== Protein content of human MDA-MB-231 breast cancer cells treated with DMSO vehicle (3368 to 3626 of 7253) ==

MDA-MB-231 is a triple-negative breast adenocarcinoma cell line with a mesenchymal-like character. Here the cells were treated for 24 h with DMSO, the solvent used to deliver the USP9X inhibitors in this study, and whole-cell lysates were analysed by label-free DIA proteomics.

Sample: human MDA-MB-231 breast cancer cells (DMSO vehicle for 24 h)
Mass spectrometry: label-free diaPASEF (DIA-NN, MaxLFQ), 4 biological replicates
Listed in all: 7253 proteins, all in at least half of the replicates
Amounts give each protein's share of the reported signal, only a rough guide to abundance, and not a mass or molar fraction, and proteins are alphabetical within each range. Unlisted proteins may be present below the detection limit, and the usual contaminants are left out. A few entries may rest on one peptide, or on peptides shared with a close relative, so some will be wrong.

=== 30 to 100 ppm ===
AAGAB; ABCB7; ABCC1; ABT1; ACBD5; ACP2; ADGRF5; AGO3/AGO2/AGO1; AGPAT2; AGTRAP; AJUBA; ANAPC10; APPL2; ARHGAP35; ATF7IP; ATP6AP2; ATP6V0A1; ATP6V0A2; BAG5; BECN1; BIN1; BMP2K.
C1D; CAAP1; CARS2; CASP7; CCDC71; CCDC90B; CCZ1B/CCZ1; CD2BP2; CD74; CDC20; CDH4; CDK5RAP3; CDKN2AIP; CEBPB; CENPC; CHAC2; CHID1; CHMP2B; CKAP2; CLDND1; CNOT7; COA6.
COPS7B; CPSF4; CRIM1; CRP; CTU1; CUSTOS; CWC22; CWF19L1; DBT; DCAF7; DCAF8; DDHD2/SEC23IP; DDX55; DENND10; DHX38; DMAP1; DNAJC1; DNAJC13; DOCK1; DOCK5; DUSP23; EDIL3.
ENDOD1; ENSA/ARPP19; ENY2; ERCC2; ERCC3; FADS1; FAM107B; FAM91A1; FAR1; FBP2; FNDC3B; FZD2; GABARAPL2; GALNT7; GCA; GIGYF2; GOLGA2; GPATCH11; GPATCH8; GPN1; GTF2A1; GTF2H1.
GTF2H2/GTF2H2C; GTF3C4; GTF3C5; GUF1; GUK1; GUSB; H6PD; HDHD5; HEATR3; HECTD1; HS1BP3; HS2ST1; ICAM1; IDH3G; IFRD2; IL6ST; INCENP; INTS11; IRF2BPL; ISOC2; ITM2B; JAK1.
KANK2; KDM2A; KDM3B; KLHL7; KMT2A; MAD1L1; MAN1A2; MAN1B1; MAN2B1; MAP3K20; MAPKAPK2/MAPKAPK3; MARVELD2; MDC1; METTL13; MFGE8; MFSD1; MFSD10; MINDY3; MIX23; MPHOSPH6; MPI; MRPL20.
MRPL27; MRPL34; MRPL54; MRPS18B; MRPS25; MRPS5; MTMR1; MYO18A; MYO9B; NAPRT; NCBP3; NCK1; NDC1; NDUFC2; NEU1; NFKB1; NFU1; NFXL1; NISCH; NOTCH2; NR3C1; NSD2.
NSUN5; NT5C3A; NUDT4B/NUDT4; NUF2; NUP58; OPA3; OR4K3; PCM1; PCYOX1L; PFDN4; PGGT1B; PGM2L1; PHF19; PI4K2A; PKP2; PLK1; PLXNB2; POLG2; POLR1B; POLR3F; POP4; PPP4R2.
PRAF2; PSMB10; PSMB9; PTDSS2; PTPRF; PYGM; RAB24; RAB27B/RAB27A; RAB33B; RAB9A; RBIS; RBM6/RBM10; RETREG3; REXO4; RFT1; RIMOC1; RIOK1; RNF126; RNF20; RNF213; RNF40; RRP36.
RSL24D1; SCD; SDC4; SDF2L1; SEC16A; SENP3; SGPP1; SHC1; SLC30A1; SLC35A4; SLC35F2; SMAD4; SMARCB1; SMG9; SNX27; SPDL1; SREK1; STRN3; SUPT4H1; TACC3; TANC2; TBC1D4.
TDP2; TGFB1I1; THOC6; TIMM21; TIMM22; TIMP1; TMBIM6; TMEM38B; TMEM65; TOX4; TRAPPC6B; TRIM32; TRIM47; TRIP11; TRMT112; TRUB1; TTC19; TTI1; UBE2H; UBE2L6; UBR7; UGGT2/UGGT1.
UPF2; UQCC1; USP22; USP8; UTP6; VPS16; VPS36; WAC; WASF1; WASHC4; WIPI2; WNK1; XIAP; YIPF5; ZNF22; ZNF512; ZNF687.